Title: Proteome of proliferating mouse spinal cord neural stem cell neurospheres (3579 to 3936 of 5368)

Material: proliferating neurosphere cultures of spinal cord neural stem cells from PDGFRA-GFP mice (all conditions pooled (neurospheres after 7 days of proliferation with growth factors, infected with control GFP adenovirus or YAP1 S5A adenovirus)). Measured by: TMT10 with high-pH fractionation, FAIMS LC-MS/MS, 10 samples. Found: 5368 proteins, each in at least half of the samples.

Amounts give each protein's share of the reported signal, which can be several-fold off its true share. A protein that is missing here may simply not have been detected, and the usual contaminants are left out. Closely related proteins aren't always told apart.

rank,gene name,protein,amount (ppm)
3579,2700097O09Rik,RIKEN cDNA 2700097O09 gene,34
3580,Thoc6,THO complex subunit 6 homolog,34
3581,Nop9,Nucleolar protein 9,33
3582,Eri3,ERI1 exoribonuclease 3,33
3583,Armc6,Armadillo repeat-containing protein 6,33
3584,Gna11,Guanine nucleotide-binding protein subunit alpha-11,33
3585,Arhgap21,Rho GTPase-activating protein 21,33
3586,Edem3,ER degradation-enhancing alpha-mannosidase-like protein 3,33
3587,Ankmy2,Ankyrin repeat and MYND domain-containing protein 2,33
3588,Flad1,FAD synthase,33
3589,Eif2b5,Translation initiation factor eIF2B subunit epsilon,33
3590,Kif20a,Kinesin-like protein KIF20A,33
3591,Cryzl1,Quinone oxidoreductase-like protein 1,33
3592,Nubp2,Cytosolic Fe-S cluster assembly factor NUBP2,33
3593,Cd1d1/Cd1d2,Antigen-presenting glycoprotein CD1d1,33
3594,Usp48,Ubiquitin carboxyl-terminal hydrolase 48,33
3595,Rab24,Ras-related protein Rab-24,33
3596,Pwp2,Periodic tryptophan protein 2 homolog,33
3597,Syn1,Synapsin-1,33
3598,Q8CDN1,Uncharacterized protein C3orf20 homolog,33
3599,Brd2,Bromodomain-containing protein 2,33
3600,Mt1,Metallothionein-1,33
3601,Lmo7,LIM domain only 7,33
3602,Ncdn,Neurochondrin,33
3603,Dhx16,Pre-mRNA-splicing factor ATP-dependent RNA helicase DHX16,33
3604,Amotl1,Angiomotin-like protein 1,33
3605,Zbtb8os,Protein archease,33
3606,Rtl8b,CAAX box 1 homolog A (Human),33
3607,Zfp36l2,mRNA decay activator protein ZFP36L2,33
3608,Ube2e2/Ube2e3,Ubiquitin-conjugating enzyme E2 E2,33
3609,Cst3,Cystatin-C,33
3610,Inpp1,Inositol polyphosphate 1-phosphatase,33
3611,Exoc8,Exocyst complex component 8,33
3612,Pigh,Phosphatidylinositol N-acetylglucosaminyltransferase subunit H,33
3613,Trappc4,Trafficking protein particle complex subunit 4,33
3614,Lrrfip2,Leucine-rich repeat flightless-interacting protein 2,32
3615,Uros,Uroporphyrinogen-III synthase,32
3616,Vps4a,Vacuolar protein sorting-associated protein 4A,32
3617,Dicer1,Endoribonuclease Dicer,32
3618,Hax1,HCLS1-associated protein X-1,32
3619,Tsc2,Tuberin,32
3620,Zc3h13,Zinc finger CCCH domain-containing protein 13,32
3621,Yeats4,YEATS domain-containing protein 4,32
3622,Srgap3,SLIT-ROBO Rho GTPase-activating protein 3,32
3623,Hint2,Adenosine 5'-monophosphoramidase HINT2,32
3624,Timm10,Mitochondrial import inner membrane translocase subunit Tim10,32
3625,Lrig1,Leucine-rich repeats and immunoglobulin-like domains protein 1,32
3626,Nme7,Nucleoside diphosphate kinase homolog 7,32
3627,Sdf2l1,Stromal cell-derived factor 2-like protein 1,32
3628,Arfgap3,ADP-ribosylation factor GTPase-activating protein 3,32
3629,Mapt,Microtubule-associated protein tau,32
3630,Bcas3,BCAS3 microtubule associated cell migration factor,32
3631,Fbxo30,F-box only protein 30,32
3632,Rb1,Retinoblastoma-associated protein,32
3633,Tmem126a,Transmembrane protein 126A,32
3634,P2rx7,P2X purinoceptor 7,32
3635,Rbm34,RNA-binding protein 34,32
3636,Dock4,Dedicator of cytokinesis protein 4,32
3637,Washc1,WASH complex subunit 1,32
3638,Rnd3,Rho-related GTP-binding protein RhoE,32
3639,Gcat,"2-amino-3-ketobutyrate coenzyme A ligase, mitochondrial",32
3640,Mrpl2,Large ribosomal subunit protein uL2m,32
3641,Isy1,Pre-mRNA-splicing factor ISY1 homolog,32
3642,Tceal3/Tceal5,Transcription elongation factor A protein-like 3,32
3643,Tbc1d8b,TBC1 domain family member 8B,32
3644,Ttc9c,Tetratricopeptide repeat protein 9C,32
3645,Prrc2b,Protein PRRC2B,32
3646,Ddr1,Epithelial discoidin domain-containing receptor 1,32
3647,Oxa1l,Mitochondrial inner membrane protein OXA1L,32
3648,Palmd,Palmdelphin,32
3649,Ttpal,Alpha-tocopherol transfer protein-like,32
3650,Met,Hepatocyte growth factor receptor,32
3651,Als2,Alsin,32
3652,Nf1,Neurofibromin,32
3653,Tmem209,Transmembrane protein 209,32
3654,Vps53,Vacuolar protein sorting-associated protein 53 homolog,32
3655,Msrb3,"Methionine-R-sulfoxide reductase B3, mitochondrial",32
3656,Cyb5a,Cytochrome b5,31
3657,Atp8a1,Phospholipid-transporting ATPase IA,31
3658,Gcsh,"Glycine cleavage system H protein, mitochondrial",31
3659,Nsmce3,Non-structural maintenance of chromosomes element 3 homolog,31
3660,Dlgap5,Disks large-associated protein 5,31
3661,Ptrhd1,Putative peptidyl-tRNA hydrolase PTRHD1,31
3662,Acsl1,Long-chain-fatty-acid--CoA ligase 1,31
3663,Llph,Protein LLP homolog,31
3664,Pcf11,Pre-mRNA cleavage complex 2 protein Pcf11,31
3665,Arhgef26,Rho guanine nucleotide exchange factor 26,31
3666,Ints11,Integrator complex subunit 11,31
3667,Elp4,Elongator complex protein 4,31
3668,Rps19bp1,Active regulator of SIRT1,31
3669,Repin1,DNA-binding protein REPIN1,31
3670,Ndrg1,Protein NDRG1,31
3671,Rbfa,"Putative ribosome-binding factor A, mitochondrial",31
3672,Pofut2,GDP-fucose protein O-fucosyltransferase 2,31
3673,Ints4,Integrator complex subunit 4,31
3674,Utp3,Something about silencing protein 10,31
3675,Trim16,Tripartite motif-containing protein 16,31
3676,Ythdf1,YTH domain-containing family protein 1,31
3677,Osbpl9,Oxysterol-binding protein-related protein 9,31
3678,Parp2,Poly [ADP-ribose] polymerase 2,31
3679,Trim33,E3 ubiquitin-protein ligase TRIM33,31
3680,Gtpbp10,GTP-binding protein 10,31
3681,Ndufaf3,NADH dehydrogenase [ubiquinone] 1 alpha subcomplex assembly factor 3,31
3682,Eif2ak2,"Interferon-induced, double-stranded RNA-activated protein kinase",31
3683,Gulp1,PTB domain-containing engulfment adapter protein 1,31
3684,Ptpn14,Tyrosine-protein phosphatase non-receptor type 14,31
3685,Ift122,Intraflagellar transport protein 122 homolog,31
3686,Rassf2,Ras association domain-containing protein 2,31
3687,Ric8b,Chaperone Ric-8B,31
3688,Q8C5K5,Uncharacterized protein CXorf38 homolog,31
3689,Ubl5,Ubiquitin-like protein 5,31
3690,Ube2e1,Ubiquitin-conjugating enzyme E2 E1,31
3691,Lancl1,Glutathione S-transferase LANCL1,30
3692,B3glct,"Beta-1,3-glucosyltransferase",30
3693,Lars2,"Probable leucine--tRNA ligase, mitochondrial",30
3694,Znf622,Cytoplasmic 60S subunit biogenesis factor ZNF622,30
3695,Mrps24,Small ribosomal subunit protein uS3m,30
3696,Celf2,CUGBP Elav-like family member 2,30
3697,Ctps2,CTP synthase 2,30
3698,Akt3,RAC-gamma serine/threonine-protein kinase,30
3699,Gosr1,Golgi SNAP receptor complex member 1,30
3700,Fam98a,Protein FAM98A,30
3701,Vps41,Vacuolar protein sorting-associated protein 41 homolog,30
3702,Lsm14b,Protein LSM14 homolog B,30
3703,Dnajc24,DnaJ homolog subfamily C member 24,30
3704,Atxn7l3b,Ataxin-7-like protein 3B,30
3705,Usp40,Ubiquitin carboxyl-terminal hydrolase 40,30
3706,Drosha,Ribonuclease 3,30
3707,Ube2v1,Ubiquitin-conjugating enzyme E2 variant 1,30
3708,Npc1,NPC intracellular cholesterol transporter 1,30
3709,Bnip1,Vesicle transport protein SEC20,30
3710,Pik3r4,Phosphoinositide 3-kinase regulatory subunit 4,30
3711,Aif1l,Allograft inflammatory factor 1-like,30
3712,Commd7,COMM domain-containing protein 7,30
3713,Slc38a3,Sodium-coupled neutral amino acid transporter 3,30
3714,Nt5dc1,5'-nucleotidase domain-containing protein 1,30
3715,Pam16,Mitochondrial import inner membrane translocase subunit TIM16,30
3716,Rbsn,Rabenosyn-5,30
3717,Lsm7,U6 snRNA-associated Sm-like protein LSm7,30
3718,Tnfaip8,Tumor necrosis factor alpha-induced protein 8,30
3719,Ssu72,RNA polymerase II subunit A C-terminal domain phosphatase SSU72,30
3720,Galk2,N-acetylgalactosamine kinase,30
3721,Mtpap,"Poly(A) RNA polymerase, mitochondrial",30
3722,Taf6,Transcription initiation factor TFIID subunit 6,30
3723,Syn2,Synapsin-2,30
3724,Smpd4,Sphingomyelin phosphodiesterase 4,30
3725,Reep3,Receptor expression-enhancing protein 3,30
3726,Col5a2,Collagen alpha-2(V) chain,30
3727,Mrps18b,Small ribosomal subunit protein mS40,30
3728,Kifc3,Kinesin-like protein KIFC3,30
3729,Ppil1,Peptidyl-prolyl cis-trans isomerase-like 1,30
3730,Abraxas2,BRISC complex subunit Abraxas 2,30
3731,Rhot2,Mitochondrial Rho GTPase 2,30
3732,Xpo6,Exportin-6,30
3733,Synrg,Synergin gamma,29
3734,Tulp3,Tubby-related protein 3,29
3735,Olig1,Oligodendrocyte transcription factor 1,29
3736,Mrpl39,Large ribosomal subunit protein mL39,29
3737,Naa20,N-alpha-acetyltransferase 20,29
3738,Agfg2,Arf-GAP domain and FG repeat-containing protein 2,29
3739,Gas7,Growth arrest-specific protein 7,29
3740,Ube2d1,Ubiquitin-conjugating enzyme E2 D1,29
3741,Gcdh,"Glutaryl-CoA dehydrogenase, mitochondrial",29
3742,Pigq,Phosphatidylinositol N-acetylglucosaminyltransferase subunit Q,29
3743,Nol9,Polynucleotide 5'-hydroxyl-kinase NOL9,29
3744,Rufy3,Protein RUFY3,29
3745,Ppm1b,Protein phosphatase 1B,29
3746,Bckdk,Branched-chain alpha-ketoacid dehydrogenase kinase,29
3747,Dhx37,DEAH (Asp-Glu-Ala-His) box polypeptide 37,29
3748,Cemip,Cell migration-inducing and hyaluronan-binding protein,29
3749,Rsf1,Remodeling and spacing factor 1,29
3750,Nfix,Nuclear factor 1 X-type,29
3751,Mcts1,Malignant T-cell-amplified sequence 1,29
3752,Adissp,Adipose-secreted signaling protein,29
3753,Hagh,"Hydroxyacylglutathione hydrolase, mitochondrial",29
3754,Rab9a,Ras-related protein Rab-9A,29
3755,Zc3hc1,Zinc finger C3HC-type protein 1,29
3756,Suox,"Sulfite oxidase, mitochondrial",29
3757,Ctnnd2,Catenin delta-2,29
3758,Gmeb1,Glucocorticoid modulatory element-binding protein 1,29
3759,Trabd,TraB domain-containing protein,29
3760,Rabl6,Rab-like protein 6,29
3761,Magi1,"Membrane-associated guanylate kinase, WW and PDZ domain-containing protein 1",29
3762,Mapk7,Mitogen-activated protein kinase 7,29
3763,Tor1b,Torsin-1B,29
3764,Sipa1,Signal-induced proliferation-associated protein 1,29
3765,Prmt7,Protein arginine N-methyltransferase 7,29
3766,Terf2ip,Telomeric repeat-binding factor 2-interacting protein 1,29
3767,Pafah2,"Platelet-activating factor acetylhydrolase 2, cytoplasmic",29
3768,Mrpl17,Large ribosomal subunit protein bL17m,29
3769,Cog6,Conserved oligomeric Golgi complex subunit 6,29
3770,Smg1,Serine/threonine-protein kinase SMG1,29
3771,Ptbp3,Polypyrimidine tract-binding protein 3,29
3772,Terf2,Telomeric repeat-binding factor 2,29
3773,Lrrc41,Leucine-rich repeat-containing protein 41,29
3774,Epb41,Protein 4.1,29
3775,Dynlt1,Dynein light chain Tctex-type 1,29
3776,Cep43,Centrosomal protein 43,29
3777,Plxna1,Plexin-A1,29
3778,Rab23,Ras-related protein Rab-23,29
3779,Lsg1,Large subunit GTPase 1 homolog,29
3780,Pex13,Peroxisomal membrane protein PEX13,29
3781,Ngdn,Neuroguidin,29
3782,Ppp2r5a,Serine/threonine-protein phosphatase 2A 56 kDa regulatory subunit alpha isoform,29
3783,Wrnip1,ATPase WRNIP1,28
3784,Riok1,Serine/threonine-protein kinase RIO1,28
3785,Cnot10,CCR4-NOT transcription complex subunit 10,28
3786,Peak1,Inactive tyrosine-protein kinase PEAK1,28
3787,Wdr11,WD repeat-containing protein 11,28
3788,Magt1,Dolichyl-diphosphooligosaccharide--protein glycosyltransferase subunit MAGT1,28
3789,Kif3a,Kinesin-like protein KIF3A,28
3790,Igfbp5,Insulin-like growth factor-binding protein 5,28
3791,S100a6,Protein S100-A6,28
3792,Itm2c,Integral membrane protein 2C,28
3793,Trappc3,Trafficking protein particle complex subunit 3,28
3794,Ric1,Guanine nucleotide exchange factor subunit RIC1,28
3795,Wdr35,WD repeat-containing protein 35,28
3796,Mrpl50,Large ribosomal subunit protein mL50,28
3797,Ppp1r9a,Neurabin-1,28
3798,Abcb6,ATP-binding cassette sub-family B member 6,28
3799,Rcor2,REST corepressor 2,28
3800,Mrps2,Small ribosomal subunit protein uS2m,28
3801,Pik3c2a,Phosphatidylinositol 4-phosphate 3-kinase C2 domain-containing subunit alpha,28
3802,Eif1ad,Probable RNA-binding protein EIF1AD,28
3803,Stk4,Serine/threonine-protein kinase 4,28
3804,Ogfod1,Prolyl 3-hydroxylase OGFOD1,28
3805,Camk2g,Calcium/calmodulin-dependent protein kinase type II subunit gamma,28
3806,Hid1,Protein HID1,28
3807,Uap1l1,UDP-N-acetylhexosamine pyrophosphorylase-like protein 1,28
3808,Psmf1,Proteasome inhibitor PI31 subunit,28
3809,Pacsin3,Protein kinase C and casein kinase II substrate protein 3,28
3810,Slc39a6,Zinc transporter ZIP6,28
3811,Nom1,Nucleolar MIF4G domain-containing protein 1,28
3812,Mrpl15,Large ribosomal subunit protein uL15m,28
3813,Nsa2,Ribosome biogenesis protein NSA2 homolog,28
3814,Frg1,Protein FRG1,28
3815,Noct,Nocturnin,28
3816,Saraf,Store-operated calcium entry-associated regulatory factor,28
3817,Zmiz1,Zinc finger MIZ domain-containing protein 1,28
3818,Slc2a1,"Solute carrier family 2, facilitated glucose transporter member 1",28
3819,Rgl3,Ral guanine nucleotide dissociation stimulator-like 3,28
3820,Ndufb8,"NADH dehydrogenase [ubiquinone] 1 beta subcomplex subunit 8, mitochondrial",28
3821,Sdhaf2,"Succinate dehydrogenase assembly factor 2, mitochondrial",28
3822,Papss2,Bifunctional 3'-phosphoadenosine 5'-phosphosulfate synthase 2,28
3823,Ndufb7,NADH dehydrogenase [ubiquinone] 1 beta subcomplex subunit 7,28
3824,Slc35b2,Adenosine 3'-phospho 5'-phosphosulfate transporter 1,28
3825,Cr1l,Complement component receptor 1-like protein,28
3826,Crtap,Cartilage-associated protein,28
3827,Rasa1,Ras GTPase-activating protein 1,27
3828,Ddx59,Probable ATP-dependent RNA helicase DDX59,27
3829,Exosc3,Exosome complex component RRP40,27
3830,Mmp15,Matrix metalloproteinase-15,27
3831,Rcbtb2,RCC1 and BTB domain-containing protein 2,27
3832,Pak4,Serine/threonine-protein kinase PAK 4,27
3833,Asf1a,Histone chaperone ASF1A,27
3834,Snrnp27,U4/U6.U5 small nuclear ribonucleoprotein 27 kDa protein,27
3835,Mrpl14,Large ribosomal subunit protein uL14m,27
3836,Ddrgk1,DDRGK domain-containing protein 1,27
3837,Wdr7,WD repeat-containing protein 7,27
3838,Leo1,RNA polymerase-associated protein LEO1,27
3839,Drap1,Dr1-associated corepressor,27
3840,Dock5,Dedicator of cytokinesis protein 5,27
3841,Dip2c,Disco interacting protein 2 homolog C,27
3842,Bola3,BolA-like protein 3,27
3843,Coil,Coilin,27
3844,Mapk8,Mitogen-activated protein kinase 8,27
3845,Dph2,2-(3-amino-3-carboxypropyl)histidine synthase subunit 2,27
3846,Man2a2,Alpha-mannosidase 2x,27
3847,Itpkb,Kinase,27
3848,Ptov1,Prostate tumor-overexpressed gene 1 protein homolog,27
3849,Glmn,Glomulin,27
3850,Tk1,"Thymidine kinase, cytosolic",27
3851,Tgoln1/Tgoln2,Trans-Golgi network integral membrane protein 1,27
3852,Rnaseh1,Ribonuclease H1,27
3853,Rpp30,Ribonuclease P protein subunit p30,27
3854,Gng5,Guanine nucleotide-binding protein G(I)/G(S)/G(O) subunit gamma-5,27
3855,Wdfy3,WD repeat and FYVE domain-containing protein 3,27
3856,Notch2,Neurogenic locus notch homolog protein 2,27
3857,Rngtt,mRNA-capping enzyme,27
3858,Cdc42bpa,Serine/threonine-protein kinase MRCK alpha,27
3859,Asf1b,Histone chaperone ASF1B,27
3860,Prkci,Protein kinase C iota type,27
3861,Dipk2a,Divergent protein kinase domain 2A,27
3862,Naa30,N-alpha-acetyltransferase 30,27
3863,Mtnd1,NADH-ubiquinone oxidoreductase chain 1,27
3864,Napg,Gamma-soluble NSF attachment protein,27
3865,Lrch1,Leucine-rich repeat and calponin homology domain-containing protein 1,26
3866,Atm,Serine-protein kinase ATM,26
3867,Tmem41b,Transmembrane protein 41B,26
3868,Cdk17,Cyclin-dependent kinase 17,26
3869,Chchd1,Small ribosomal subunit protein mS37,26
3870,Os9,Protein OS-9,26
3871,Nlgn3,Neuroligin-3,26
3872,Gnb4,Guanine nucleotide-binding protein subunit beta-4,26
3873,Rpp38,Ribonuclease P protein subunit p38,26
3874,Ndufaf1,"Complex I intermediate-associated protein 30, mitochondrial",26
3875,Utp11,Probable U3 small nucleolar RNA-associated protein 11,26
3876,Abcb10,"ATP-binding cassette sub-family B member 10, mitochondrial",26
3877,Mrpl44,Large ribosomal subunit protein mL44,26
3878,Xxylt1,Xyloside xylosyltransferase 1,26
3879,Top3b,DNA topoisomerase 3-beta-1,26
3880,Stambpl1,AMSH-like protease,26
3881,Nit1,Deaminated glutathione amidase,26
3882,Cpq,Carboxypeptidase Q,26
3883,Stx16,Syntaxin-16,26
3884,Dtna,Dystrobrevin alpha,26
3885,Ube2f,NEDD8-conjugating enzyme UBE2F,26
3886,Ift22,Intraflagellar transport protein 22 homolog,26
3887,Malsu1,Mitochondrial assembly of ribosomal large subunit protein 1,26
3888,Mrpl27,Large ribosomal subunit protein bL27m,26
3889,Dmap1,DNA methyltransferase 1-associated protein 1,26
3890,Trmt10a,tRNA methyltransferase 10 homolog A,26
3891,Npm3,Nucleoplasmin-3,26
3892,Gfm2,"Ribosome-releasing factor 2, mitochondrial",26
3893,Kcmf1,E3 ubiquitin-protein ligase KCMF1,26
3894,Cd151,CD151 antigen,26
3895,Ripk1,Receptor-interacting serine/threonine-protein kinase 1,26
3896,Nucb2,Nucleobindin-2,26
3897,Snap91,Clathrin coat assembly protein AP180,26
3898,Fam91a1,Protein FAM91A1,26
3899,Chmp6,Charged multivesicular body protein 6,26
3900,Men1,Menin,26
3901,Pnpla8,Calcium-independent phospholipase A2-gamma,26
3902,Ecrg4,Augurin,26
3903,Tm7sf2,Delta(14)-sterol reductase TM7SF2,26
3904,Tor2a,Torsin-2A,26
3905,Mrps10,Small ribosomal subunit protein uS10m,26
3906,Med24,Mediator of RNA polymerase II transcription subunit 24,26
3907,Tmem63b,Mechanosensitive cation channel TMEM63B,26
3908,Lipa,Lysosomal acid lipase/cholesteryl ester hydrolase,26
3909,Abhd16a,Phosphatidylserine lipase ABHD16A,26
3910,Zmym2,Zinc finger MYM-type protein 2,26
3911,Cdca8,Borealin,26
3912,Mafg,Transcription factor MafG,26
3913,Mrpl48,Large ribosomal subunit protein mL48,25
3914,Ccdc167,Coiled-coil domain-containing protein 167,25
3915,Tfdp1,Transcription factor Dp-1,25
3916,Parl,"Presenilin-associated rhomboid-like protein, mitochondrial",25
3917,Peg3,Paternally-expressed gene 3 protein,25
3918,Hsd17b11/Hsd17b13,Estradiol 17-beta-dehydrogenase 11,25
3919,Bcam,Basal cell adhesion molecule,25
3920,Pdcd4,Programmed cell death protein 4,25
3921,Sh2b1,SH2B adapter protein 1,25
3922,Ppp2r5c,Serine/threonine-protein phosphatase 2A 56 kDa regulatory subunit gamma isoform,25
3923,Ercc3,General transcription and DNA repair factor IIH helicase/translocase subunit XPB,25
3924,Eef1akmt2,EEF1A lysine methyltransferase 2,25
3925,Rprd1a,Regulation of nuclear pre-mRNA domain-containing protein 1A,25
3926,Tacc3,Transforming acidic coiled-coil-containing protein 3,25
3927,Q9CQ90,Uncharacterized protein C9orf85 homolog,25
3928,Ostc,Oligosaccharyltransferase complex subunit OSTC,25
3929,Src,Proto-oncogene tyrosine-protein kinase Src,25
3930,Lamtor2,Ragulator complex protein LAMTOR2,25
3931,Mcm3ap,Germinal-center associated nuclear protein,25
3932,Vps52,Vacuolar protein sorting-associated protein 52 homolog,25
3933,Snca,Alpha-synuclein,25
3934,Krr1,KRR1 small subunit processome component homolog,25
3935,Rcl1,RNA 3'-terminal phosphate cyclase-like protein,25
3936,Chchd6,MICOS complex subunit Mic25,25